Homo sapiens MDFI (MyoD family inhibitor) [Q99750]

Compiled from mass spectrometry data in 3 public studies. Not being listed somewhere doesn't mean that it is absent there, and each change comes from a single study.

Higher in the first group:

  induced hepatocytes vs iPSCs, both control, in induced hepatocytes differentiated from human iPSCs in culture vs human induced pluripotent stem cells: quantified only in iHep control (n=5)

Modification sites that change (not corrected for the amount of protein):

  S138 phosphorylation (Q99750): cisplatin for 24 h vs untreated, V5-CT45 cells, in human OVCAR5 ovarian cancer cells: 2× higher (n=4)
  S141 phosphorylation (Q99750): Salmonella infection (30 min) vs uninfected, in human HCT116 cells: 1.8× lower (n=3)